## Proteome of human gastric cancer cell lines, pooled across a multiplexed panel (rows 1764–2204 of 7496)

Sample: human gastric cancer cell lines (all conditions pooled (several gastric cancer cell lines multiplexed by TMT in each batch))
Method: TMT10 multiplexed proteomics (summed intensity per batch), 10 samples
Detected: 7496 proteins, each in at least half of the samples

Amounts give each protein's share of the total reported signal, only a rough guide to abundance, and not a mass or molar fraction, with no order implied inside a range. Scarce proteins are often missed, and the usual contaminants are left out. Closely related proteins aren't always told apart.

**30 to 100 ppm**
ABCC1
ABHD10
ABI1
ACADSB
ACSF2
ACY1
ADD1
AGFG1
AGL
AGMAT
AGO2
AGRN
AK1
AK4
AKAP1
AKAP8
ALDH5A1
AP1M2
AP2A2
APLP2
APP
AQR
ARGLU1
ARHGEF1
ARID1A
ARPC1A
ASH2L
ATL2
ATP13A1
ATRX
ATXN10
AUP1
BAG2
BCAM
BDH1
BMS1
BPNT2
BUD31
C11orf98
CALB2
CARM1
CD46
CD47
CDC27
CDC73
CEMIP2
CENPF
CENPV
CERS2
CES1
CHAMP1
CHCHD2/CHCHD2P9
CHID1
CHLSN
CHMP5
CHP1
CISD1
CLPP
CMAS
CMBL
COA3
COASY
COPS3
COPZ1
COQ6
COX20
CPSF3
CRIP2
CRKL
CRNKL1
CSTF1
CSTF2
CTCF
CTR9
CUL1
CUL2
CUL4B
CWC15
CYB5R1
DAP
DBT
DCAF13
DCTPP1
DDX50
DDX56
DENR
DFFA
DHRS7
DHX16
DHX36
DIABLO
DNAJC11
DNAJC19
DNAJC5
DNASE2
DNPEP
DPM1
DPP7
DYNC1LI2
ECI2
EIF2B1
ELOA
EMC2
ENO2
ENSA
EPS8L2
ERLIN1
ESRP1
EVPL
EXOSC6
FABP1
FAM50A
FAM83H
FAT1
FKBP11
FLOT1
FMR1
GATAD2A
GATAD2B
GBF1
GCC2
GCDH
GDA
GDI1
GIGYF2
GIPC1
GLB1
GNA13
GNL2
GNPDA1
GNPNAT1
GOLGA3
GOLGA4
GOLGA5
GPC1
GPKOW
GPS1
GRN
GTF2F1
H1-1
H3-3A
HDGFL2
HIP1R
HLA-B
HMGCL
HNRNPLL
HPCAL1
HSPBP1
ICAM1
IDH3G
ISG15
ISOC2
IST1
ITGA3
ITGB6
ITPA
JPT1
KDM3B
KIAA1217
KIF23
LAMA3
LAMB3
LAMP2
LARP4B
LAS1L
LEMD3
LIG1
LIG3
LLGL2
LSG1
LSM14A
LSM2
LSM4
LSR
LSS
LYN
MACROD1
MAP2K1
MAP2K2
MBD2
MCCC1
MCTS1
ME1
MGST1
MIA2
MICOS13
MIPEP
MIX23
MMAB
MMUT
MOB1A/MOB1B
MPRIP
MRPL15
MRPL16
MRPL19
MRPL3
MRPL39
MRPL4
MRPL40
MRPL43
MRPL44
MRPL46
MRPL49
MRPL50
MRPL9
MRPS2
MRPS26
MRPS28
MRPS30
MRPS31
MRPS35
MRPS6
MRRF
MTA1
MTAP
MTPN
MTX1
MTX2
MUC13
MYCBP
MYO10
NAA10
NAE1
NAP1L4
NAPG
NAPRT
NBAS
NCAPG
NDUFA2
NDUFA7
NDUFB4
NDUFB5
NDUFS5
NDUFS6
NDUFS8
NELFB
NIPBL
NOC4L
NOL6
NOL7
NPC1
NPM3
NRDC
NT5DC1
NUDCD1
NUP188
NUP35
NUP43
NUP54
NUP88
NXF1
OCLN
OLFM4
PACSIN3
PAF1
PAFAH1B2
PAM16
PAPSS2
PARN
PARP4
PARVA
PBK
PBRM1
PCM1
PDCD10
PDCD4
PDIA5
PDXK
PEPD
PFAS
PFKM
PGM3
PHF10
PHIP
PICALM
PIGT
PITPNA
PITPNB
PKN2
PLAA
PLPBP
PML
PMM2
PODXL
POLD1
POLDIP2
POLR1B
POLR1C
POLR1E
POLR1G
POLR2E
PPAN
PPIE
PPIH
PPP1R7
PPP2R2A
PPP2R5D
PPP3CA
PPP4R3A
PQBP1
PRRC1
PSD3
PSMB8
PSMD7
PTK7
PTMS
PTPA
PTPN11
PURA
PURB
PUS1
PUS7
PWP2
PYGL
QSOX2
RAB21
RAB5A
RAVER1
RBBP6
RBM12B
RBM15
RBM22
RBM47
RCOR1
RDH11
RER1
RFC1
RFC5
RHEB
RIDA
RNASET2
RNF40
RNMT
RPA2
RPA3
RPAP3
RPF2
RRAS2
RRM2
RTN1
RTTN
SACM1L
SAMHD1
SCAF4
SCCPDH
SCD
SCYL1
SDC1
SDCBP
SEC23IP
SEC24D
SF3B5
SFXN3
SGTA
SHTN1
SLC27A4
SLC44A2
SLC7A5
SMARCE1
SNAP23
SNRNP40
SNRPF
SNX1
SNX12
SNX5
SPECC1
SPTLC2
SRSF11
ST14
STAT3
STIM1
STMN2
STX4
STXBP2
STXBP3
SUMF2
SYNGR2
SYNJ2BP
SYPL1
TAP2
TBCB
TBCD
TENM3
TEX10
THBS1
THOC1
THOC3
THUMPD1
THYN1
TIA1
TIMM10
TIMM8A
TKFC
TMCO1
TMED5
TMEM126A
TMEM97
TMT1B
TMX2
TNPO3
TPM1
TPP1
TRAM1
TRIP11
TSR1
TTC1
TUBB2A
TUBB3
UAP1
UBA3
UBE4A
UBR5
UBXN1
UBXN4
UCHL1
UCHL5
UHRF1
UTP4
VAMP2
VAMP8
VPS4B
VTA1
VWA8
WAPL
WASF2
WDHD1
WDR18
WDR33
WDR5
WDR82
XAB2
XPOT
XRCC1
YKT6
YME1L1
YTHDF2
YY1
ZC3H11A
ZCCHC8
ZNF207
ZW10